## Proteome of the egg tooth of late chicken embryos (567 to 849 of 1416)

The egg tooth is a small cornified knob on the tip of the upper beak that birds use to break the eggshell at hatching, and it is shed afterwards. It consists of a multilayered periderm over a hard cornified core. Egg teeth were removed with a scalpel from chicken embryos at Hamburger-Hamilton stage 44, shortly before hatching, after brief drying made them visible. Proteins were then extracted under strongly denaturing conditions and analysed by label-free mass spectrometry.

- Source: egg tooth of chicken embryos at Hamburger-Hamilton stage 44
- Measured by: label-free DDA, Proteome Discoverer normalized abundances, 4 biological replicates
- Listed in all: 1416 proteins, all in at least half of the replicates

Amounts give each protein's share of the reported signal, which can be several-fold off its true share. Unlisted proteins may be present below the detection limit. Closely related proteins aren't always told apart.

| gene or accession | protein name | abundance (ppm) | seen in |
| --- | --- | --- | --- |
| XP_001234689.4 | 2-iminobutanoate/2-iminopropanoate deaminase | 45 | 4/4 |
| NP_001383341.1 | protein arginine N-methyltransferase 5 isoform 1 | 45 | 4/4 |
| NP_001026053.1 | glutamine--fructose-6-phosphate aminotransferase [isomerizing] 1 | 45 | 4/4 |
| NP_001384166.1 | proline-rich protein 4-like | 44 | 4/4 |
| XP_040548997.1 | ATPase GET3-like | 44 | 4/4 |
| NP_001384324.1 | vesicle-fusing ATPase isoform 2 | 44 | 4/4 |
| XP_426598.2 | actin-related protein 2/3 complex subunit 2 | 44 | 4/4 |
| 3LK4 | 1 Chain 1, F-actin-capping protein subunit alpha-1 | 44 | 4/4 |
| PHB1 | Prohibitin 1 | 44 | 4/4 |
| NP_001264646.1 | ribosomal protein eL22-like | 43 | 4/4 |
| ST13 | Hsc70-interacting protein | 43 | 4/4 |
| CAG31674.1 | hypothetical protein RCJMB04_9i5 | 43 | 4/4 |
| XP_040526637.1 | peptidyl-prolyl cis-trans isomerase D | 43 | 4/4 |
| XP_015138083.2 | desmocollin-2 isoform X1 | 43 | 4/4 |
| XP_040555022.1 | dynactin subunit 1 isoform X5 | 43 | 4/4 |
| NP_001012594.2 | heat shock 70 kDa protein 4L | 43 | 4/4 |
| XP_015138073.2 | microtubule-associated protein RP/EB family member 2 isoform X1 | 43 | 4/4 |
| XP_046798825.1 | sphingosine-1-phosphate lyase 1 isoform X3 | 42 | 4/4 |
| XP_046781809.1 | 26S proteasome non-ATPase regulatory subunit 7 isoform X2 | 42 | 4/4 |
| RPS15 | Small ribosomal subunit protein uS19 | 42 | 4/4 |
| CAPZA2 | F-actin-capping protein subunit alpha-2 | 42 | 4/4 |
| WDR1 | WD repeat-containing protein 1 | 42 | 4/4 |
| DAA02069.1 | TPA_inf: RTN3w, partial | 42 | 4/4 |
| XP_416260.2 | probable ATP-dependent RNA helicase DDX17 | 42 | 4/4 |
| XP_421423.2 | dehydrogenase/reductase SDR family member 7 | 42 | 4/4 |
| XP_025001367.1 | eukaryotic translation initiation factor 4B isoform X1 | 42 | 4/4 |
| 1TIM | B Chain B, TRIOSEPHOSPHATE ISOMERASE | 41 | 4/4 |
| XP_046781954.1 | transforming protein RhoA isoform X1 | 41 | 4/4 |
| XP_040525416.1 | ribose-phosphate pyrophosphokinase 1 isoform X1 | 41 | 4/4 |
| ALDH1A1 | Aldehyde dehydrogenase 1A1 | 40 | 4/4 |
| XP_040550917.1 | ubiquitin-like protein FUBI | 40 | 4/4 |
| NMRAL1 | NmrA-like family domain-containing protein 1 | 40 | 4/4 |
| XP_001233764.2 | nucleoplasmin-3 | 40 | 4/4 |
| XP_015137619.3 | la-related protein 4B isoform X1 | 40 | 4/4 |
| XP_040509448.1 | heterogeneous nuclear ribonucleoprotein M isoform X1 | 39 | 4/4 |
| XP_040535208.1 | cullin-3 isoform X1 | 39 | 4/4 |
| NP_001264313.2 | glutaredoxin-3 | 39 | 4/4 |
| XP_015152776.1 | regulatory solute carrier protein family 1 member 1 isoform X1 | 39 | 4/4 |
| NP_001383421.1 | N(G),N(G)-dimethylarginine dimethylaminohydrolase 1 | 39 | 4/4 |
| AUD54590.1 | OVA, partial | 39 | 4/4 |
| CALM | Calmodulin | 38 | 4/4 |
| XP_015133994.1 | protein POF1B | 38 | 4/4 |
| CAG31458.1 | hypothetical protein RCJMB04_6k8 | 38 | 4/4 |
| XP_040550195.1 | RNA-binding protein 4B-like | 38 | 4/4 |
| NP_001073228.1 | profilin-2 | 38 | 4/4 |
| XP_040520893.1 | desmoplakin isoform X1 | 37 | 4/4 |
| NP_001026427.2 | 26S proteasome non-ATPase regulatory subunit 14 | 37 | 4/4 |
| H2AZ2 | Histone H2A.V | 37 | 4/4 |
| XP_046792840.1 | protein Hook homolog 3 isoform X1 | 37 | 4/4 |
| XP_046764314.1 | ester hydrolase C11orf54 homolog isoform X1 | 37 | 4/4 |
| CBG13444.1 | unnamed protein product | 37 | 4/4 |
| XP_040521779.1 | programmed cell death protein 6 isoform X1 | 37 | 4/4 |
| XP_015134822.1 | adenylate kinase isoenzyme 1 isoform X1 | 37 | 4/4 |
| RPS12 | Small ribosomal subunit protein eS12 | 37 | 4/4 |
| AUD54732.1 | OVA, partial | 37 | 4/4 |
| XP_040523441.1 | cytosolic 5'-nucleotidase 1B | 37 | 4/4 |
| XP_040526226.1 | protein POF1B | 36 | 4/4 |
| XP_046797728.1 | transmembrane emp24 domain-containing protein 10 isoform X1 | 36 | 4/4 |
| XP_046773870.1 | kinectin isoform X1 | 36 | 4/4 |
| XP_040544283.1 | probable aminopeptidase NPEPL1 | 36 | 4/4 |
| XP_015154074.1 | ubiquitin-associated protein 2-like isoform X1 | 36 | 4/4 |
| NP_001182483.1 | serine/arginine-rich splicing factor 3 | 36 | 4/4 |
| NP_001382968.1 | ATP-dependent 6-phosphofructokinase, liver type | 36 | 4/4 |
| XP_025001578.1 | methylthioribose-1-phosphate isomerase | 36 | 4/4 |
| XP_414797.1 | 28 kDa heat- and acid-stable phosphoprotein | 36 | 4/4 |
| XP_040533621.1 | hornerin isoform X3 | 35 | 4/4 |
| YOD1 | Ubiquitin thioesterase OTU1 | 35 | 4/4 |
| XP_025000266.2 | 5'-3' exonuclease PLD3 isoform X1 | 35 | 4/4 |
| NP_001383643.1 | SERPINE1 mRNA-binding protein 1 isoform 1 | 35 | 4/4 |
| Q08393 | Glutathione S-transferase | 35 | 4/4 |
| NP_001383412.1 | dolichyl-diphosphooligosaccharide--protein glycosyltransferase subunit 1 precursor | 34 | 4/4 |
| XP_040520891.1 | eukaryotic translation elongation factor 1 epsilon-1 | 34 | 4/4 |
| NP_001026074.1 | palmitoyl-protein thioesterase 1 precursor | 34 | 4/4 |
| USP10 | Ubiquitin carboxyl-terminal hydrolase 10 | 34 | 4/4 |
| CAG32558.1 | hypothetical protein RCJMB04_29f20 | 34 | 4/4 |
| XP_040548361.1 | ATP synthase subunit delta, mitochondrial isoform X2 | 34 | 4/4 |
| CHURC1 | Protein Churchill | 34 | 4/4 |
| COPB1 | Coatomer subunit beta | 34 | 4/4 |
| NP_001280170.1 | V-type proton ATPase subunit B | 34 | 4/4 |
| RAB10 | Ras-related protein Rab-10 | 33 | 4/4 |
| CAA60502.1 | Microtubule-associated protein 4, partial | 33 | 4/4 |
| AAQ55552.1 | thymosin beta 4 | 33 | 4/4 |
| XP_004944228.1 | calpain small subunit 2 | 33 | 4/4 |
| NP_001006128.2 | glucose-6-phosphate isomerase | 33 | 4/4 |
| XP_040525726.1 | zinc finger protein 185 isoform X1 | 33 | 4/4 |
| XP_046770361.1 | costars family protein ABRACL isoform X1 | 32 | 4/4 |
| S100A10 | Protein S100-A10 | 32 | 4/4 |
| NP_001116249.1 | thioredoxin reductase 3 | 32 | 4/4 |
| XP_025000010.2 | calponin-2 isoform X1 | 32 | 4/4 |
| OLA1 | Obg-like ATPase 1 | 32 | 4/4 |
| XP_003641852.1 | cytochrome c oxidase subunit 5A, mitochondrial isoform X1 | 32 | 4/4 |
| XP_046779354.1 | hornerin isoform X47 | 32 | 4/4 |
| CAG31437.1 | hypothetical protein RCJMB04_6g23 | 32 | 4/4 |
| XP_040555697.1 | transmembrane protease serine 11B-like protein isoform X1 | 31 | 4/4 |
| XP_040545390.1 | transmembrane emp24 domain-containing protein 4 isoform X1 | 31 | 4/4 |
| ACTB | Actin, cytoplasmic 1 | 31 | 4/4 |
| XP_040547032.1 | prefoldin subunit 2 isoform X1 | 31 | 4/4 |
| XP_046759139.1 | beta-catenin-interacting protein 1 isoform X1 | 31 | 4/4 |
| NP_001376414.1 | trifunctional enzyme subunit beta, mitochondrial | 31 | 4/4 |
| XP_046772760.1 | cytoplasmic polyadenylation element-binding protein 2 isoform X1 | 31 | 4/4 |
| BAA22638.1 | calpain small subunit, partial | 31 | 4/4 |
| XP_046766692.1 | GDP-L-fucose synthase isoform X2 | 31 | 4/4 |
| BAA93455.1 | protein kinase C inhibitor | 30 | 4/4 |
| ASL2 | Argininosuccinate lyase | 30 | 4/4 |
| XP_040522737.2 | beta/gamma crystallin domain-containing protein 1 isoform X1 | 30 | 4/4 |
| TIMP3 | Metalloproteinase inhibitor 3 | 30 | 4/4 |
| COPE | Coatomer subunit epsilon | 30 | 4/4 |
| AAA49111.1 | beta-tropomyosin | 30 | 4/4 |
| XP_040524769.1 | protein disulfide-isomerase A6 | 30 | 4/4 |
| XP_015153828.1 | ras-related protein Rab-25 | 30 | 4/4 |
| CAC40811.1 | aldo-keto reductase | 30 | 4/4 |
| METAP1 | Methionine aminopeptidase 1 | 30 | 4/4 |
| CAG30938.1 | hypothetical protein RCJMB04_1b5 | 30 | 4/4 |
| NP_001376401.1 | aldehyde dehydrogenase, mitochondrial | 30 | 4/4 |
| XP_040540411.1 | translation initiation factor eIF-2B subunit alpha | 30 | 4/4 |
| XP_015143930.2 | annexin A8 | 29 | 4/4 |
| AUD54557.1 | OVA, partial | 29 | 4/4 |
| NP_001264407.1 | transmembrane 4 L6 family member 1 | 29 | 4/4 |
| XP_046758763.1 | serine/arginine-rich splicing factor 6 isoform X3 | 29 | 4/4 |
| LUM | Lumican | 29 | 4/4 |
| XP_046755020.1 | alpha-2-macroglobulin-like protein 1 isoform X1 | 29 | 3/4 |
| ACTG1 | Actin, cytoplasmic 2 | 29 | 4/4 |
| XP_423512.2 | translation initiation factor eIF-2B subunit delta isoform X1 | 29 | 4/4 |
| XP_025001579.2 | UV excision repair protein RAD23 homolog A isoform X1 | 29 | 4/4 |
| EIF1 | Eukaryotic translation initiation factor 1 | 29 | 4/4 |
| XP_046756373.1 | heat shock 70 kDa protein 4 | 29 | 4/4 |
| NP_001264836.1 | THO complex subunit 4 | 29 | 4/4 |
| HSPA9 | Stress-70 protein, mitochondrial | 29 | 4/4 |
| CAG31511.1 | hypothetical protein RCJMB04_7e11 | 29 | 4/4 |
| AHA62423.1 | epidermal differentiation protein | 29 | 4/4 |
| NP_001264633.1 | p53 apoptosis effector related to PMP-22 | 28 | 4/4 |
| XP_015128548.2 | NEDD8-conjugating enzyme Ubc12 | 28 | 4/4 |
| ARCN1 | Coatomer subunit delta | 28 | 4/4 |
| XP_015153284.1 | probable beta-D-xylosidase 2 | 28 | 4/4 |
| NP_001007840.1 | 14-3-3 protein eta | 28 | 4/4 |
| PAFAH1B2 | Platelet-activating factor acetylhydrolase IB subunit alpha2 | 28 | 4/4 |
| XP_004939722.2 | desmoplakin isoform X2 | 27 | 3/4 |
| NP_001006136.2 | complex I assembly factor ACAD9, mitochondrial | 27 | 4/4 |
| XP_040521103.1 | copine-3 | 27 | 4/4 |
| NP_001264291.1 | small nuclear ribonucleoprotein F | 27 | 4/4 |
| XP_046781537.1 | cytochrome c oxidase subunit 4 isoform 1, mitochondrial isoform X1 | 27 | 4/4 |
| XP_040549656.1 | citrate synthase, mitochondrial isoform X1 | 27 | 4/4 |
| SKP1 | S-phase kinase-associated protein 1 | 27 | 4/4 |
| XP_015141739.2 | plakophilin-3 isoform X1 | 27 | 4/4 |
| XP_040512755.2 | purine nucleoside phosphorylase-like, partial | 27 | 4/4 |
| XP_046770061.1 | heterogeneous nuclear ribonucleoprotein Q isoform X5 | 27 | 4/4 |
| P08284 | Histone H1.01 | 26 | 4/4 |
| XP_429175.3 | UV excision repair protein RAD23 homolog B isoform X1 | 26 | 4/4 |
| NP_001269129.1 | ES1 protein homolog, mitochondrial-like | 26 | 4/4 |
| A18473 | hemoglobin alpha-E chain - chicken (fragments) | 26 | 4/4 |
| XP_040546084.1 | chloride intracellular channel protein 4 isoform X2 | 26 | 4/4 |
| P32882 | Tubulin beta-2 chain | 26 | 4/4 |
| XP_418430.2 | protein NDRG1 isoform X2 | 26 | 4/4 |
| NP_001268672.1 | polyadenylate-binding protein-interacting protein 1 isoform 1 | 26 | 4/4 |
| XP_015155421.1 | cold-inducible RNA-binding protein isoform X2 | 26 | 4/4 |
| XP_040527292.1 | glycerophosphocholine cholinephosphodiesterase ENPP6 | 26 | 4/4 |
| XP_015146987.1 | prothymosin alpha | 26 | 4/4 |
| NP_001006378.2 | vacuolar protein sorting-associated protein 4B | 26 | 4/4 |
| XP_015134524.1 | mannose-6-phosphate isomerase | 26 | 4/4 |
| XP_046795226.1 | aldo-keto reductase family 1, member B10 (aldose reductase) isoform X2 | 25 | 4/4 |
| XP_046788453.1 | tubulin-specific chaperone cofactor E-like protein isoform X1 | 25 | 4/4 |
| NP_990156.2 | ubiquitin carboxyl-terminal hydrolase isozyme L3 | 25 | 4/4 |
| NP_001383199.1 | AP-2 complex subunit alpha-2 isoform 1 | 25 | 4/4 |
| XP_040551957.2 | plectin isoform X1 | 25 | 4/4 |
| XP_040539818.1 | aminoacyl tRNA synthase complex-interacting multifunctional protein 2 isoform X1 | 25 | 4/4 |
| CAG32255.1 | hypothetical protein RCJMB04_20p3 | 25 | 4/4 |
| XP_046776777.1 | xaa-Pro aminopeptidase 1 | 25 | 4/4 |
| XP_046763499.1 | dynamin-1-like protein isoform X2 | 24 | 4/4 |
| NP_001264641.1 | copper transport protein ATOX1 | 24 | 4/4 |
| SRSF2 | Serine/arginine-rich splicing factor 2 | 24 | 4/4 |
| 1AKC | A Chain A, ASPARTATE AMINOTRANSFERASE | 24 | 4/4 |
| RAB14 | Ras-related protein Rab-14 | 24 | 4/4 |
| XP_040551249.1 | barrier-to-autointegration factor | 24 | 4/4 |
| NP_001006233.2 | methionine aminopeptidase 2 | 24 | 4/4 |
| NP_001383805.1 | histidine--tRNA ligase, cytoplasmic isoform 1 | 24 | 4/4 |
| XP_040512569.1 | calumenin isoform X1 | 24 | 4/4 |
| 711682A | hemoglobin AIIalpha | 23 | 4/4 |
| XP_003642880.1 | heat shock protein 30C | 23 | 4/4 |
| CAG32006.1 | hypothetical protein RCJMB04_15n2 | 23 | 4/4 |
| EDF1 | Endothelial differentiation-related factor 1 homolog | 23 | 4/4 |
| XP_040524903.1 | sorting nexin-9 isoform X10 | 23 | 4/4 |
| GART | Trifunctional purine biosynthetic protein adenosine-3 | 23 | 4/4 |
| XP_015150910.1 | rho GDP-dissociation inhibitor 1 isoform X1 | 23 | 4/4 |
| ABQ23442.1 | muscleblind-like 3 isoform 2 | 23 | 4/4 |
| XP_004934525.3 | AP-1 complex subunit beta-1 isoform X1 | 23 | 4/4 |
| XP_046754402.1 | protein TFG isoform X1 | 22 | 4/4 |
| XP_001231210.4 | tubulin beta-1 chain-like | 22 | 4/4 |
| CAH65132.1 | hypothetical protein RCJMB04_3p13 | 22 | 4/4 |
| XP_015155790.1 | myosin light polypeptide 6 isoform X1 | 22 | 4/4 |
| XP_417628.3 | aflatoxin B1 aldehyde reductase member 2 | 22 | 4/4 |
| XP_040532121.1 | nucleolar protein 58 | 22 | 4/4 |
| XP_015138321.1 | tumor protein D52 isoform X6 | 22 | 4/4 |
| SPINK5 | Ovoinhibitor | 21 | 4/4 |
| XP_040525633.1 | estradiol 17-beta-dehydrogenase 11 | 21 | 4/4 |
| NP_001292544.2 | ubiquitin carboxyl-terminal hydrolase isozyme L5 | 21 | 4/4 |
| XP_040523999.1 | glycine N-methyltransferase | 21 | 4/4 |
| NP_001383305.1 | small nuclear ribonucleoprotein Sm D3 | 21 | 4/4 |
| XP_003642584.5 | phosphopantothenate--cysteine ligase isoform X1 | 21 | 4/4 |
| XP_420593.1 | lysosome membrane protein 2 | 21 | 4/4 |
| NP_001277063.1 | exportin-1 | 21 | 4/4 |
| XP_416300.2 | RNA-splicing ligase RtcB homolog | 21 | 4/4 |
| XP_015138735.2 | protein FAM83H | 21 | 4/4 |
| CAG32727.1 | hypothetical protein RCJMB04_34a5 | 21 | 4/4 |
| CAG31993.1 | hypothetical protein RCJMB04_15i11 | 21 | 4/4 |
| XP_046799544.1 | cytoplasmic dynein 1 intermediate chain 2 isoform X1 | 20 | 4/4 |
| CAG31542.1 | hypothetical protein RCJMB04_7m14 | 20 | 4/4 |
| NP_001269270.2 | glyoxalase domain-containing protein 4 | 20 | 4/4 |
| XP_040541503.1 | actin-related protein 2/3 complex subunit 5-like protein isoform X2 | 20 | 4/4 |
| XP_046761975.1 | uncharacterized protein LOC124417568 | 20 | 4/4 |
| XP_040545756.1 | peflin | 20 | 4/4 |
| CAG32701.1 | hypothetical protein RCJMB04_33e1 | 20 | 4/4 |
| XP_040544187.1 | BPI fold-containing family B member 3 | 20 | 4/4 |
| XP_040529493.1 | importin-7 isoform X1 | 20 | 4/4 |
| ASTL | Astacin-like metalloendopeptidase | 20 | 4/4 |
| MCTS1 | Malignant T-cell-amplified sequence 1 | 20 | 4/4 |
| AUD54774.1 | OVA, partial | 20 | 3/4 |
| NUDC | Nuclear migration protein nudC | 19 | 4/4 |
| NP_001006578.2 | succinyl-CoA:3-ketoacid coenzyme A transferase 1, mitochondrial | 19 | 4/4 |
| XP_046783069.1 | feather keratin 1-like isoform X6 | 19 | 4/4 |
| 1BR1 | H Chain H, MYOSIN | 19 | 4/4 |
| PPIB | Peptidyl-prolyl cis-trans isomerase B | 19 | 4/4 |
| NP_001384156.1 | C-1-tetrahydrofolate synthase, cytoplasmic isoform 1 | 19 | 4/4 |
| PCBD1 | Pterin-4-alpha-carbinolamine dehydratase | 19 | 4/4 |
| XP_040538997.1 | septin-7 isoform X1 | 19 | 4/4 |
| NP_001308483.1 | dipeptidyl peptidase 1 precursor | 19 | 4/4 |
| ERP29 | Endoplasmic reticulum resident protein 29 | 19 | 4/4 |
| NP_001025772.1 | inosine-5'-monophosphate dehydrogenase 2 | 19 | 4/4 |
| NP_001264583.2 | huntingtin-interacting protein K | 19 | 4/4 |
| XP_040541812.1 | dynamin-1 isoform X2 | 19 | 4/4 |
| NP_001264797.2 | coronin-1C isoform 1 | 18 | 4/4 |
| EIF3E | Eukaryotic translation initiation factor 3 subunit E | 18 | 4/4 |
| XP_025001584.2 | PDZ domain-containing protein GIPC1 | 18 | 4/4 |
| AAY86366.1 | 20-hydroxysteroid dehydrogenase | 18 | 4/4 |
| XP_015133359.1 | ATP-dependent (S)-NAD(P)H-hydrate dehydratase isoform X1 | 18 | 4/4 |
| XP_040551138.1 | staphylococcal nuclease domain-containing protein 1 | 18 | 4/4 |
| NP_001186448.1 | S-adenosylmethionine synthase | 18 | 4/4 |
| AAP92382.1 | calcineurin A alpha, partial | 18 | 4/4 |
| NP_001264415.1 | actin-related protein 2/3 complex subunit 3 | 18 | 4/4 |
| NP_001384045.1 | prefoldin subunit 3 | 18 | 4/4 |
| XP_040542449.1 | nuclear protein localization protein 4 homolog | 18 | 4/4 |
| XP_015134275.1 | tropomyosin alpha-1 chain isoform X13 | 18 | 4/4 |
| CAG32016.1 | hypothetical protein RCJMB04_16b3 | 18 | 4/4 |
| XP_040519567.1 | thiopurine S-methyltransferase | 18 | 4/4 |
| CHMP4B | Charged multivesicular body protein 4b | 17 | 4/4 |
| XP_040539627.1 | cytochrome b-c1 complex subunit 2, mitochondrial isoform X1 | 17 | 4/4 |
| DNAJB6 | DnaJ homolog subfamily B member 6 | 17 | 4/4 |
| XP_040521141.2 | lymphocyte antigen 6E | 17 | 4/4 |
| NP_001264621.1 | 14 kDa phosphohistidine phosphatase isoform 1 | 17 | 4/4 |
| XP_040521185.1 | feather keratin 1-like isoform X2 | 17 | 4/4 |
| NP_001161480.1 | dolichyl-diphosphooligosaccharide--protein glycosyltransferase 48 kDa subunit | 17 | 4/4 |
| XP_040549948.1 | prefoldin subunit 5 | 17 | 4/4 |
| ARL8A | ADP-ribosylation factor-like protein 8A | 17 | 4/4 |
| CAG31001.1 | hypothetical protein RCJMB04_1i11 | 17 | 4/4 |
| XP_015146490.4 | translation initiation factor eIF-2B subunit gamma isoform X1 | 17 | 4/4 |
| XP_046757469.1 | valine--tRNA ligase-like, partial | 17 | 4/4 |
| COL6A1 | Collagen alpha-1(VI) chain | 17 | 4/4 |
| PACSIN2 | Protein kinase C and casein kinase substrate in neurons protein 2 | 17 | 4/4 |
| XP_046785513.1 | pyrroline-5-carboxylate reductase 1, mitochondrial isoform X1 | 17 | 4/4 |
| NP_001006150.1 | ras GTPase-activating protein-binding protein 1 | 17 | 4/4 |
| XP_046758844.1 | lysosomal protective protein isoform X1 | 17 | 4/4 |
| 1TFP | A Chain A, TRANSTHYRETIN | 17 | 4/4 |
| XP_046782990.1 | septin-8 isoform X1 | 17 | 4/4 |
| XP_040521159.1 | elongation factor 1-delta isoform X7 | 17 | 4/4 |
| XP_040546768.1 | ubiquitin-fold modifier-conjugating enzyme 1 isoform X2 | 17 | 4/4 |
| CAG32177.1 | hypothetical protein RCJMB04_19g24 | 17 | 4/4 |
| RBBP4 | Histone-binding protein RBBP4 | 17 | 4/4 |
| SULT1B1 | Sulfotransferase 1B1 | 17 | 4/4 |
| NP_001264944.1 | prefoldin subunit 4 | 17 | 4/4 |
| XP_040522637.1 | SH3 domain-containing YSC84-like protein 1 isoform X3 | 16 | 4/4 |
| IGF2BP1 | Insulin-like growth factor 2 mRNA-binding protein 1 | 16 | 4/4 |
| BZW1 | eIF5-mimic protein 2 | 16 | 4/4 |
| HAGH | Hydroxyacylglutathione hydrolase, mitochondrial | 16 | 4/4 |
| XP_046789624.1 | endophilin-A2 isoform X5 | 16 | 4/4 |
| XP_015153998.2 | phosphomevalonate kinase isoform X1 | 16 | 4/4 |
| XP_003642297.4 | chloride intracellular channel protein 3 | 16 | 4/4 |
| AAA75085.1 | calcium-binding protein | 16 | 4/4 |
| CAG31113.1 | hypothetical protein RCJMB04_2i9 | 16 | 4/4 |
| XP_040507070.1 | guanine nucleotide-binding protein G(I)/G(S)/G(T) subunit beta-1 isoform X1 | 16 | 4/4 |
| XP_040522388.1 | tubulin-specific chaperone C | 16 | 4/4 |
| XP_046781409.1 | epithelial splicing regulatory protein 2 isoform X1 | 16 | 4/4 |
| AUD54506.1 | OVA, partial | 16 | 4/4 |
| XP_004947974.3 | histone H2A | 16 | 4/4 |
| XP_040529924.1 | E3 ubiquitin-protein ligase HECTD1 isoform X3 | 16 | 4/4 |